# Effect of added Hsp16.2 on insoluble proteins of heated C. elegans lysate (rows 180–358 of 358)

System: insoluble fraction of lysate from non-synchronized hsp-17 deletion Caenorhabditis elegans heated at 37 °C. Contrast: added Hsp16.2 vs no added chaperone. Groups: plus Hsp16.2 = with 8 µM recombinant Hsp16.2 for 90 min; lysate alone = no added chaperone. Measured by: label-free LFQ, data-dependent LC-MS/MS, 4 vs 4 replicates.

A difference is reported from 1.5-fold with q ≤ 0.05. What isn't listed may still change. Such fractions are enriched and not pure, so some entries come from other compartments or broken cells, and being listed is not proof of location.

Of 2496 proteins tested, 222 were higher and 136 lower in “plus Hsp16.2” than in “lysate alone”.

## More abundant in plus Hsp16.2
  kin-3, Casein kinase II subunit alpha | 3.5×, 4/4 agree, q=0.004
  gei-4, GEX Interacting protein | 3.5×, 4/4 agree, q=0.004
  set-26, Histone-lysine N-methyltransferase set-26 | 3.4×, 4/4 agree, q=0.004
  rps-9, Small ribosomal subunit protein uS4 | 3.4×, 4/4 agree, q=3e-05
  B0035.15, Uncharacterized protein B0035.15 | 3.4×, 4/4 agree, q=0.001
  CELE_T19B4.5, Uncharacterized protein | 3.4×, 3/3 agree, q=0.03
  rpl-37A, Large ribosomal subunit protein eL43 | 3.3×, 4/4 agree, q=0.0001
  wdr-12, Ribosome biogenesis protein WDR12 homolog | 3.3×, 4/4 agree, q=0.03
  rpl-19, Large ribosomal subunit protein eL19 | 3.3×, 4/4 agree, q=0.002
  rps-13, Small ribosomal subunit protein uS15 | 3.2×, 4/4 agree, q=0.002
  rps-15, Small ribosomal subunit protein uS19 | 3.2×, 4/4 agree, q=3e-05
  rpl-14, 60S ribosomal protein L14 | 3.2×, 4/4 agree, q=3e-05
  CELE_Y94H6A.5, ATP-dependent RNA helicase | 3.2×, 4/4 agree, q=0.02
  rpl-21, Large ribosomal subunit protein eL21 | 3.2×, 4/4 agree, q=3e-05
  rps-30, 40S ribosomal protein S30 | 3.2×, 4/4 agree, q=9e-05
  nifk-1, RRM domain-containing protein | 3.2×, 4/4 agree, q=0.001
  nola-3, Putative H/ACA ribonucleoprotein complex subunit 3 | 3.2×, 4/4 agree, q=0.007
  pkc-3, Protein kinase C-like 3 | 3.2×, 4/4 agree, q=0.03
  gtf-2f1, Transcription initiation factor IIF subunit alpha | 3.2×, 4/4 agree, q=0.02
  hmg-1.1, HMG box domain-containing protein | 3.2×, 4/4 agree, q=0.0005
  rps-18, 40S ribosomal protein S18 | 3.2×, 4/4 agree, q=0.0001
  hil-2, Histone H1.2 | 3.1×, 4/4 agree, q=0.003
  puf-12, Pumilio domain-containing protein 12 | 3.1×, 4/4 agree, q=0.01
  rps-27A, Ubiquitin-like protein 1-ribosomal protein eS31 fusion protein | 3.1×, 4/4 agree, q=0.0003
  rpl-6, Large ribosomal subunit protein eL6 | 3.1×, 4/4 agree, q=0.0002
  ttn-1, Titin homolog | 3.1×, 4/4 agree, q=0.03
  rha-1, ATP-dependent RNA helicase A | 3.1×, 4/4 agree, q=0.009
  rpl-36, Large ribosomal subunit protein eL36 | 3×, 4/4 agree, q=3e-05
  rps-4, Small ribosomal subunit protein eS4 | 3×, 4/4 agree, q=0.0002
  spt-5, Transcription elongation factor SPT5 | 3×, 4/4 agree, q=0.003
  dbt-1, Lipoamide acyltransferase component of branched-chain alpha-keto acid dehydrogenase complex, mitochondrial | 3×, 4/4 agree, q=0.006
  pbrm-1, HMG box domain-containing protein | 2.9×, 4/4 agree, q=0.01
  vig-1, HABP4_PAI-RBP1 domain-containing protein | 2.9×, 4/4 agree, q=0.0006
  xrn-1, 5-3 exoribonuclease 1 | 2.9×, 4/4 agree, q=0.004
  rps-2, Small ribosomal subunit protein uS5 | 2.9×, 4/4 agree, q=9e-05
  C43E11.9, 60S ribosome subunit biogenesis protein NIP7 homolog | 2.9×, 4/4 agree, q=0.03
  rpl-18A, Large ribosomal subunit protein eL20 | 2.9×, 4/4 agree, q=0.0006
  his-11/his-4/his-48/…, Histone H2B 1 | 2.9×, 4/4 agree, q=0.0003
  prp-17, WD_REPEATS_REGION domain-containing protein | 2.9×, 4/4 agree, q=0.03
  sart-3, Spliceosome associated factor 3, U4/U6 recycling protein | 2.8×, 4/4 agree, q=0.0002
  eftu-2, Tr-type G domain-containing protein | 2.8×, 4/4 agree, q=0.006
  his-3, Histone H2A | 2.8×, 4/4 agree, q=0.01
  garr-1, Probable H/ACA ribonucleoprotein complex subunit 1-like protein | 2.8×, 4/4 agree, q=0.03
  rpl-5, Large ribosomal subunit protein uL18 | 2.8×, 4/4 agree, q=4e-05
  cey-4, CSP domain-containing protein | 2.8×, 4/4 agree, q=0.0002
  pqn-53, Prion-like-(Q/N-rich)-domain-bearing protein | 2.8×, 4/4 agree, q=0.0007
  CELE_ZK105.1, DUF19 domain-containing protein | 2.8×, 4/4 agree, q=0.02
  rps-3A, Small ribosomal subunit protein eS1 | 2.8×, 4/4 agree, q=0.0002
  pdk-1, 3-phosphoinositide-dependent protein kinase 1 | 2.7×, 4/4 agree, q=0.02
  rps-3, Small ribosomal subunit protein uS3 | 2.7×, 4/4 agree, q=4e-05
  iffb-1, Eukaryotic translation initiation factor 5B | 2.7×, 4/4 agree, q=0.0004
  mrps-11, Mitochondrial Ribosomal Protein, Small | 2.7×, 4/4 agree, q=0.003
  spk-1, Serine/threonine-protein kinase spk-1 | 2.7×, 4/4 agree, q=0.02
  rpl-38, Large ribosomal subunit protein eL38 | 2.7×, 4/4 agree, q=0.004
  sftb-2, PSP domain-containing protein | 2.7×, 4/4 agree, q=0.02
  rpl-28, Large ribosomal subunit protein eL28 | 2.7×, 4/4 agree, q=0.0006
  otub-3, OTU domain-containing protein | 2.7×, 4/4 agree, q=0.01
  rpl-23, Large ribosomal subunit protein uL14 | 2.7×, 4/4 agree, q=0.03
  CELE_T28D6.6, OBG-type G domain-containing protein | 2.7×, 4/4 agree, q=0.01
  gldi-3, Germ layers disorganized gldi-3 | 2.7×, 4/4 agree, q=0.04
  spt-16, FACT complex subunit spt-16 | 2.7×, 4/4 agree, q=0.02
  arx-3, Actin-related protein 2/3 complex subunit | 2.7×, 4/4 agree, q=0.006
  hil-1, Histone H1.X | 2.7×, 4/4 agree, q=0.03
  ulp-2, Ubiquitin-like protease 2 | 2.7×, 4/4 agree, q=0.02
  rps-7, Small ribosomal subunit protein eS7 | 2.6×, 4/4 agree, q=4e-05
  nog-1, Nucleolar GTP-binding protein 1 | 2.6×, 4/4 agree, q=0.0002
  erm-1, Moesin/ezrin/radixin homolog 1 | 2.6×, 4/4 agree, q=0.04
  CELE_Y55F3AM.13, FH2 domain-containing protein | 2.6×, 4/4 agree, q=0.02
  akap-1, KH domain-containing protein akap-1 | 2.6×, 4/4 agree, q=0.02
  CELE_Y71F9AL.9, CUE domain-containing protein | 2.6×, 4/4 agree, q=0.002
  cey-3, CSD_1 domain-containing protein | 2.6×, 4/4 agree, q=0.002
  ngp-1, Nucleolar GTP-binding protein 2 | 2.5×, 4/4 agree, q=0.004
  npp-15, Nuclear pore complex protein 15 | 2.5×, 4/4 agree, q=0.05
  rpl-10a, Large ribosomal subunit protein uL1 | 2.5×, 4/4 agree, q=0.006
  rpl-35A, Large ribosomal subunit protein eL33 | 2.5×, 4/4 agree, q=0.0006
  imph-1, IMP Homolog | 2.5×, 4/4 agree, q=0.02
  mrps-5, Small ribosomal subunit protein uS5m | 2.5×, 4/4 agree, q=0.0009
  uaf-2, U2AF splicing factor | 2.4×, 4/4 agree, q=0.01
  nduv-2, Probable NADH dehydrogenase [ubiquinone] flavoprotein 2, mitochondrial | 2.4×, 4/4 agree, q=0.03
  rps-17, Small ribosomal subunit protein eS17 | 2.4×, 4/4 agree, q=9e-05
  ssb-1, Sjogren Syndrome antigen B homolog | 2.4×, 4/4 agree, q=0.0006
  ran-3, Regulator of chromosome condensation | 2.4×, 4/4 agree, q=0.004
  ifg-1, MIF4G domain-containing protein | 2.4×, 4/4 agree, q=0.002
  car-1, Protein LSM14 homolog car-1 | 2.3×, 4/4 agree, q=0.0006
  CELE_Y95B8A.8, DZF domain-containing protein | 2.3×, 4/4 agree, q=0.02
  maph-1.2, Microtubule-Associated Protein Homolog | 2.3×, 4/4 agree, q=0.002
  ham-3, SWI/SNF chromatin-remodeling accessory subunit 1 | 2.3×, 4/4 agree, q=0.01
  rps-14, Small ribosomal subunit protein uS11 | 2.2×, 4/4 agree, q=0.0006
  dpy-23, AP-2 complex subunit mu | 2.2×, 4/4 agree, q=0.003
  arf-3, ADP-Ribosylation Factor related | 2.2×, 4/4 agree, q=0.04
  rps-19, Small ribosomal subunit protein eS19 | 2.2×, 4/4 agree, q=0.008
  kin-19, Casein kinase I isoform alpha | 2.2×, 4/4 agree, q=0.007
  nst-1, Guanine nucleotide-binding protein-like 3 homolog | 2.2×, 4/4 agree, q=0.005
  snr-4, Probable small nuclear ribonucleoprotein Sm D2 | 2.1×, 4/4 agree, q=0.03
  folt-2, Folate-like transporter 2 | 2.1×, 4/4 agree, q=0.03
  rpl-9, Large ribosomal subunit protein uL6 | 2.1×, 4/4 agree, q=0.04
  bet-2, BET (Two bromodomains) family protein | 2.1×, 4/4 agree, q=0.02
  ola-1, Obg-like ATPase 1 | 2.1×, 4/4 agree, q=0.001
  ears-1, Glutamyl-tRNA synthetase | 2×, 4/4 agree, q=0.0003
  eif-3.D, Eukaryotic translation initiation factor 3 subunit D | 2×, 4/4 agree, q=0.0006
  mrps-15, Small ribosomal subunit protein uS15m | 2×, 4/4 agree, q=0.03
  luc-7L, LUC7-related splicing factor homolog | 2×, 4/4 agree, q=0.008
  laf-1, ATP-dependent RNA helicase laf-1 | 2×, 4/4 agree, q=0.02
  prp-31, Pre-mRNA-processing factor 31 | 2×, 4/4 agree, q=0.03
  nxf-1, Nuclear RNA export factor 1 | 1.9×, 4/4 agree, q=0.02
  F09G8.7, Uncharacterized protein F09G8.7 | 1.9×, 4/4 agree, q=0.02
  qars-1, Probable glutamine--tRNA ligase | 1.9×, 4/4 agree, q=0.007
  xrn-2, 5'-3' exoribonuclease 2 homolog | 1.9×, 4/4 agree, q=0.003
  tbb-1, Tubulin beta chain | 1.9×, 4/4 agree, q=0.02
  CELE_F58B3.6, Interferon-related developmental regulator N-terminal domain-containing protein | 1.9×, 4/4 agree, q=0.02
  adr-1, A-to-I RNA editing regulator adr-1 | 1.9×, 4/4 agree, q=0.009
  prp-3, Yeast PRP (Splicing factor) related | 1.9×, 4/4 agree, q=0.007
  CELE_F30H5.3, BPTI/Kunitz inhibitor domain-containing protein | 1.9×, 2/2 agree, q=0.03
  suf-1, Suppressor of forked homolog | 1.9×, 4/4 agree, q=0.02
  crn-1, Flap endonuclease 1 | 1.9×, 4/4 agree, q=0.03
  repo-1, Matrin-type domain-containing protein | 1.8×, 4/4 agree, q=0.01
  spcs-2, Signal peptidase complex subunit 2 | 1.8×, 4/4 agree, q=0.03
  ddx-15, Pre-mRNA-splicing factor ATP-dependent RNA helicase ddx-15 | 1.8×, 4/4 agree, q=0.007
  copg-1, Probable coatomer subunit gamma | 1.8×, 4/4 agree, q=0.02
  unc-22, Twitchin | 1.8×, 4/4 agree, q=0.005
  vha-14, V-type proton ATPase subunit D | 1.7×, 4/4 agree, q=0.004
  ccct-1, Coiled-coil and C2 domain-containing protein 1-like | 1.7×, 4/4 agree, q=0.03
  slc-25a10, Mitochondrial dicarboxylate carrier | 1.7×, 4/4 agree, q=0.03
  htz-1, Histone H2A.V | 1.7×, 4/4 agree, q=0.01
  fib-1, rRNA 2'-O-methyltransferase fibrillarin | 1.7×, 4/4 agree, q=0.002
  lars-1, Leucine--tRNA ligase | 1.7×, 4/4 agree, q=0.009
  nol-56, Nucleolar protein 56 | 1.7×, 4/4 agree, q=0.004
  abcf-1, ABC transporter, class F | 1.7×, 4/4 agree, q=0.04
  hars-1, Histidine--tRNA ligase | 1.7×, 4/4 agree, q=0.007
  dpy-11, Thioredoxin domain-containing protein | 1.6×, 4/4 agree, q=0.04
  tank-1, Poly [ADP-ribose] polymerase tankyrase | 1.6×, 4/4 agree, q=0.009
  got-2.2, Aspartate aminotransferase | 1.6×, 4/4 agree, q=0.005
  rpl-12, Large ribosomal subunit protein uL11 | 1.6×, 4/4 agree, q=0.02
  gsp-2, Serine/threonine-protein phosphatase PP1-beta | 1.5×, 4/4 agree, q=0.04
  top-2, DNA topoisomerase 2 top-2 | 1.5×, 4/4 agree, q=0.01

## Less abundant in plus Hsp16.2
  cct-5, T-complex protein 1 subunit epsilon | 2×, 4/4 agree, q=0.004
  C32F10.8, Aminotran_1_2 domain-containing protein | 2×, 4/4 agree, q=0.0008
  aipl-1, WD_REPEATS_REGION domain-containing protein | 2×, 4/4 agree, q=0.01
  alh-1, Aldedh domain-containing protein | 2×, 4/4 agree, q=0.002
  hpd-1, 4-hydroxyphenylpyruvate dioxygenase | 2×, 4/4 agree, q=0.01
  enpl-1, Endoplasmin homolog | 2×, 4/4 agree, q=0.001
  hsp-60, Chaperonin homolog Hsp-60, mitochondrial | 2×, 4/4 agree, q=0.02
  agxt-1, Serine--pyruvate aminotransferase | 1.9×, 4/4 agree, q=0.04
  ard-1, Alcohol/Ribitol Dehydrogenase family | 1.9×, 4/4 agree, q=0.02
  set-27, SET domain-containing protein | 1.9×, 4/4 agree, q=0.02
  hsp-6, Heat shock protein hsp-6 | 1.9×, 4/4 agree, q=0.001
  tep-1, TEP (ThiolEster containing Protein) | 1.9×, 4/4 agree, q=0.04
  usp-14, Ubiquitin carboxyl-terminal hydrolase 14 | 1.9×, 4/4 agree, q=0.02
  mpst-3, Sulfurtransferase | 1.9×, 4/4 agree, q=0.009
  dpt-1, Dipeptidyl peptidase 3 | 1.8×, 4/4 agree, q=0.002
  dli-1, Dynein light intermediate chain | 1.8×, 4/4 agree, q=0.02
  cpz-2, Cathepsin X | 1.8×, 4/4 agree, q=0.006
  CELE_F46H5.7, AMPK1_CBM domain-containing protein | 1.8×, 4/4 agree, q=0.05
  npp-9, Nuclear Pore complex Protein | 1.8×, 4/4 agree, q=0.03
  pod-2, Acetyl-CoA carboxylase | 1.8×, 4/4 agree, q=0.001
  pfkb-1.1, 6-phosphofructo-2-kinase | 1.8×, 4/4 agree, q=0.01
  bre-1, GDP-mannose 4,6 dehydratase 1 | 1.7×, 4/4 agree, q=0.04
  lpin-1, LNS2 domain-containing protein | 1.7×, 4/4 agree, q=0.02
  CELE_T01C8.2, PHB domain-containing protein | 1.7×, 4/4 agree, q=0.03
  CELE_F57F5.1, Pept_C1 domain-containing protein | 1.7×, 4/4 agree, q=0.05
  atp-2, ATP synthase subunit beta, mitochondrial | 1.7×, 4/4 agree, q=0.03
  rsks-1, Ribosomal protein S6 kinase beta | 1.7×, 4/4 agree, q=0.04
  pas-7, Proteasome subunit alpha type-3 | 1.6×, 4/4 agree, q=0.05
  enol-1, Enolase | 1.6×, 4/4 agree, q=0.005
  fasn-1, 3-oxoacyl-[acyl-carrier-protein] reductase | 1.6×, 4/4 agree, q=0.009
  fbp-1, Fructose-bisphosphatase | 1.6×, 4/4 agree, q=0.03
  dlat-1, Dihydrolipoyllysine-residue acetyltransferase component of pyruvate dehydrogenase complex, mitochondrial | 1.6×, 4/4 agree, q=0.02
  asp-1, Aspartic protease 1 | 1.6×, 4/4 agree, q=0.03
  CELE_H34C03.2, Ubiquitin carboxyl-terminal hydrolase | 1.6×, 4/4 agree, q=0.01
  swsn-1, SANT domain-containing protein | 1.6×, 4/4 agree, q=0.03
  pyr-1, Multifunctional protein pyr-1 | 1.6×, 4/4 agree, q=0.05
  acly-1, Probable ATP-citrate synthase | 1.6×, 4/4 agree, q=0.02
  ruvb-1, RuvB-like 1 | 1.6×, 4/4 agree, q=0.03
  cas-1, Adenylyl cyclase-associated protein | 1.5×, 4/4 agree, q=0.01
  CELE_F21D5.1, Phosphoacetylglucosamine mutase | 1.5×, 4/4 agree, q=0.007
  gpx-2, Glutathione peroxidase 2 | 1.5×, 4/4 agree, q=0.05
  F27D4.1, Probable electron transfer flavoprotein subunit alpha, mitochondrial | 1.5×, 4/4 agree, q=0.04
  aldo-1, Fructose-bisphosphate aldolase 1 | 1.5×, 4/4 agree, q=0.007
  pyk-1, Pyruvate kinase | 1.5×, 4/4 agree, q=0.02